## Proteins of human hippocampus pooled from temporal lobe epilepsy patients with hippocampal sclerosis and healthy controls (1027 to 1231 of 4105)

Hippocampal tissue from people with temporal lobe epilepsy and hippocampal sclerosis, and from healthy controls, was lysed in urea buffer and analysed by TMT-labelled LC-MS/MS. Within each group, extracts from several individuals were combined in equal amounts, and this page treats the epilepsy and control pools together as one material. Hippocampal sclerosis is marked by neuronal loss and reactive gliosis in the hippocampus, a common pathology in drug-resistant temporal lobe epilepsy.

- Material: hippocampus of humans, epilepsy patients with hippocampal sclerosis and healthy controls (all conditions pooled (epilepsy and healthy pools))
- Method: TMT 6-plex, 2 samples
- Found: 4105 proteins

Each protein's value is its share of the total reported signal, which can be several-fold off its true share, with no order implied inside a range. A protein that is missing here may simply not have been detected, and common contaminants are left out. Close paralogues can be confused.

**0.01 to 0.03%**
- ABCE1 – ATP-binding cassette sub-family E member 1
- ABI2 – Abl interactor 2
- ACSL6 – Long-chain-fatty-acid--CoA ligase 6
- ADIRF – Adipogenesis regulatory factor
- AFDN – Afadin
- AGAP2 – Arf-GAP with GTPase, ANK repeat and PH domain-containing protein 2
- AGAP3 – Arf-GAP with GTPase, ANK repeat and PH domain-containing protein 3
- AGK – Acylglycerol kinase, mitochondrial
- AGL – Glycogen debranching enzyme
- AGRN – Agrin
- AP3D1 – AP-3 complex subunit delta-1
- ARCN1 – Coatomer subunit delta
- ARFGAP1 – ADP-ribosylation factor GTPase-activating protein 1
- ARHGAP1 – Rho GTPase-activating protein 1
- ARHGAP44 – Rho GTPase-activating protein 44
- ARHGDIB – Rho GDP-dissociation inhibitor 2
- ARPC5 – Actin-related protein 2/3 complex subunit 5
- ASPA – Aspartoacylase
- ATAD3A – ATPase family AAA domain-containing protein 3A
- ATP2B3 – Plasma membrane calcium-transporting ATPase 3
- ATP5F1D – ATP synthase F(1) complex subunit delta, mitochondrial
- ATP6V1G2 – V-type proton ATPase subunit G 2
- B2M – Beta-2-microglobulin
- BAG3 – BAG family molecular chaperone regulator 3
- BDH1 – D-beta-hydroxybutyrate dehydrogenase, mitochondrial
- BPHL – Serine hydrolase BPHL
- BSG – Basigin
- CAB39 – Calcium-binding protein 39
- CAPN1 – Calpain-1 catalytic subunit
- CAPRIN1 – Caprin-1
- CD38 – ADP-ribosyl cyclase/cyclic ADP-ribose hydrolase 1
- CDC42EP4 – Cdc42 effector protein 4
- CETN2 – Centrin-2
- CHCHD6 – MICOS complex subunit MIC25
- CHORDC1 – Cysteine and histidine-rich domain-containing protein 1
- CLSTN1 – Calsyntenin-1
- CNN3 – Calponin-3
- CNTNAP2 – Contactin-associated protein-like 2
- CORO1B – Coronin-1B
- CPNE4 – Copine-4
- CRYL1 – Lambda-crystallin homolog
- CUL2 – Cullin-2
- DCXR – L-xylulose reductase
- DDX19A – ATP-dependent RNA helicase DDX19A
- DHX9 – ATP-dependent RNA helicase A
- DLG1 – Disks large homolog 1
- DTNA – Dystrobrevin alpha
- DYNC1I2 – Cytoplasmic dynein 1 intermediate chain 2
- DYNLRB1 – Dynein light chain roadblock-type 1
- EHD1 – EH domain-containing protein 1
- EIF4A2 – Eukaryotic initiation factor 4A-II
- EIF5 – Eukaryotic translation initiation factor 5
- ELAVL4 – ELAV-like protein 4
- ELOC – Elongin-C
- ENOPH1 – Enolase-phosphatase E1
- ENPP6 – Glycerophosphocholine cholinephosphodiesterase ENPP6
- ERC1 – ELKS/Rab6-interacting/CAST family member 1
- ERLIN2 – Erlin-2
- ETFDH – Electron transfer flavoprotein-ubiquinone oxidoreductase, mitochondrial
- EXOC7 – Exocyst complex component 7
- FARP1 – FERM, ARHGEF and pleckstrin domain-containing protein 1
- FARSA – Phenylalanine--tRNA ligase alpha subunit
- FBXO2 – F-box only protein 2
- FDXR – NADPH:adrenodoxin oxidoreductase, mitochondrial
- FECH – Ferrochelatase, mitochondrial
- FKBP1A – Peptidyl-prolyl cis-trans isomerase FKBP1A
- FSD1 – Fibronectin type III and SPRY domain-containing protein 1
- FSD1L – FSD1-like protein
- FUS – RNA-binding protein FUS
- GABBR2 – Gamma-aminobutyric acid type B receptor subunit 2
- GATM – Glycine amidinotransferase, mitochondrial
- GCLC – Glutamate--cysteine ligase catalytic subunit
- GJA1 – Gap junction alpha-1 protein
- GLRX – Glutaredoxin-1
- GLRX3 – Glutaredoxin-3
- GNB5 – Guanine nucleotide-binding protein subunit beta-5
- GNL1 – Guanine nucleotide-binding protein-like 1
- GPX1 – Glutathione peroxidase 1
- GRM5 – Metabotropic glutamate receptor 5
- GSK3A – Glycogen synthase kinase-3 alpha
- GSPT1 – Eukaryotic peptide chain release factor GTP-binding subunit ERF3A
- HARS1 – Histidine--tRNA ligase, cytoplasmic
- HIP1 – Huntingtin-interacting protein 1
- HMGB1 – High mobility group protein B1
- HNRNPH3 – Heterogeneous nuclear ribonucleoprotein H3
- HP1BP3 – Heterochromatin protein 1-binding protein 3
- ITGB1 – Integrin beta-1
- KARS1 – Lysine--tRNA ligase
- KCNAB2 – Voltage-gated potassium channel subunit beta-2
- KCTD12 – BTB/POZ domain-containing protein KCTD12
- KIF3A – Kinesin-like protein KIF3A
- KIF3B – Kinesin-like protein KIF3B
- KLC2 – Kinesin light chain 2
- KPNA4 – Importin subunit alpha-3
- KYAT3 – Kynurenine--oxoglutarate transaminase 3
- LARP1 – La-related protein 1
- LMNB1 – Lamin-B1
- LRRC40 – Leucine-rich repeat-containing protein 40
- MAP1LC3B2 – Microtubule-associated protein 1 light chain 3 beta 2
- MAP2K4 – Dual specificity mitogen-activated protein kinase kinase 4
- MAT2B – Methionine adenosyltransferase 2 subunit beta
- MBLAC2 – Acyl-coenzyme A thioesterase MBLAC2
- MCCC2 – Methylcrotonoyl-CoA carboxylase beta chain, mitochondrial
- MMUT – Methylmalonyl-CoA mutase, mitochondrial
- MT-ATP8 – ATP synthase F(0) complex subunit 8
- MT1F – Metallothionein-1F
- MTCH2 – Mitochondrial carrier homolog 2
- MYDGF – Myeloid-derived growth factor
- MYEF2 – Myelin expression factor 2
- NAXE – NAD(P)H-hydrate epimerase
- NDUFA13 – NADH dehydrogenase [ubiquinone] 1 alpha subcomplex subunit 13
- NDUFB9 – NADH dehydrogenase [ubiquinone] 1 beta subcomplex subunit 9
- NDUFC2 – NADH dehydrogenase [ubiquinone] 1 subunit C2
- NDUFS2 – NADH dehydrogenase [ubiquinone] iron-sulfur protein 2, mitochondrial
- NIPSNAP3A – Protein NipSnap homolog 3A
- NIT1 – Deaminated glutathione amidase
- NPLOC4 – Nuclear protein localization protein 4 homolog
- NPTX1 – Neuronal pentraxin-1
- NUMA1 – Nuclear mitotic apparatus protein 1
- OAT – Ornithine aminotransferase, mitochondrial
- OGA – Protein O-GlcNAcase
- OLFM1 – Noelin
- PABPC4 – Polyadenylate-binding protein 4
- PACSIN2 – Protein kinase C and casein kinase substrate in neurons protein 2
- PAFAH1B2 – Platelet-activating factor acetylhydrolase IB subunit alpha2
- PAFAH1B3 – Platelet-activating factor acetylhydrolase IB subunit alpha1
- PEPD – Xaa-Pro dipeptidase
- PFDN1 – Prefoldin subunit 1
- PFDN2 – Prefoldin subunit 2
- PFDN5 – Prefoldin subunit 5
- PI4KA – Phosphatidylinositol 4-kinase alpha
- PIP5K1C – Phosphatidylinositol 4-phosphate 5-kinase type-1 gamma
- PITRM1 – Presequence protease, mitochondrial
- PLCL1 – Inactive phospholipase C-like protein 1
- PLXNA4 – Plexin-A4
- PNPO – Pyridoxine-5'-phosphate oxidase
- PPM1E – Protein phosphatase 1E
- PPP1R12A – Protein phosphatase 1 regulatory subunit 12A
- PPP1R21 – Protein phosphatase 1 regulatory subunit 21
- PPP2R5D – Serine/threonine-protein phosphatase 2A 56 kDa regulatory subunit delta isoform
- PRKAR1B – cAMP-dependent protein kinase type I-beta regulatory subunit
- PSMB6 – Proteasome subunit beta type-6
- PSMB7 – Proteasome subunit beta type-7
- PSMD10 – 26S proteasome non-ATPase regulatory subunit 10
- PSMD13 – 26S proteasome non-ATPase regulatory subunit 13
- PSMD2 – 26S proteasome non-ATPase regulatory subunit 2
- PSME1 – Proteasome activator complex subunit 1
- PTGES2 – Prostaglandin E synthase 2
- PTGR1 – Prostaglandin reductase 1
- PTGR2 – Prostaglandin reductase 2
- PTPA – Serine/threonine-protein phosphatase 2A activator
- RAB5B – Ras-related protein Rab-5B
- REEP5 – Receptor expression-enhancing protein 5
- RGN – Regucalcin
- RGS14 – Regulator of G-protein signaling 14
- RIMS1 – Regulating synaptic membrane exocytosis protein 1
- RPL10A – Large ribosomal subunit protein uL1
- RPL23 – Large ribosomal subunit protein uL14
- RPL6 – Large ribosomal subunit protein eL6
- RPL7 – Large ribosomal subunit protein uL30
- RPS2 – Small ribosomal subunit protein uS5
- RPS3A – Small ribosomal subunit protein eS1
- RPS4X – Small ribosomal subunit protein eS4, X isoform
- RTRAF – RNA transcription, translation and transport factor protein
- RUVBL1 – RuvB-like 1
- RUVBL2 – RuvB-like 2
- SCGN – Secretagogin
- SERBP1 – SERPINE1 mRNA-binding protein 1
- SERPINB1 – Leukocyte elastase inhibitor
- SERPINB6 – Serpin B6
- SLC12A5 – Solute carrier family 12 member 5
- SLC8A1 – Sodium/calcium exchanger 1
- SNTB1 – Beta-1-syntrophin
- SNX2 – Sorting nexin-2
- SNX3 – Sorting nexin-3
- SNX4 – Sorting nexin-4
- SNX5 – Sorting nexin-5
- SORBS2 – Sorbin and SH3 domain-containing protein 2
- SPTB – Spectrin beta chain, erythrocytic
- STUB1 – E3 ubiquitin-protein ligase CHIP
- STX12 – Syntaxin-12
- SUCLG2 – Succinate--CoA ligase [GDP-forming] subunit beta, mitochondrial
- SYN3 – Synapsin-3
- TAGLN2 – Transgelin-2
- TBC1D24 – TBC1 domain family member 24
- TFAM – Transcription factor A, mitochondrial
- TFG – Protein TFG
- TMEM30A – Cell cycle control protein 50A
- TPD52L2 – Tumor protein D54
- TPP2 – Tripeptidyl-peptidase 2
- TRIM28 – Transcription intermediary factor 1-beta
- TUBA8 – Tubulin alpha-8 chain
- TXNL1 – Thioredoxin-like protein 1
- UBQLN1 – Ubiquilin-1
- UFC1 – Ubiquitin-fold modifier-conjugating enzyme 1
- UQCRH – Cytochrome b-c1 complex subunit 6, mitochondrial
- USP15 – Ubiquitin carboxyl-terminal hydrolase 15
- USP7 – Ubiquitin carboxyl-terminal hydrolase 7
- VGF – Neurosecretory protein VGF
- VPS29 – Vacuolar protein sorting-associated protein 29
- VPS35 – Vacuolar protein sorting-associated protein 35
- VTA1 – Vacuolar protein sorting-associated protein VTA1 homolog
- WDR48 – WD repeat-containing protein 48
- WIPI2 – WD repeat domain phosphoinositide-interacting protein 2
- YKT6 – Synaptobrevin homolog YKT6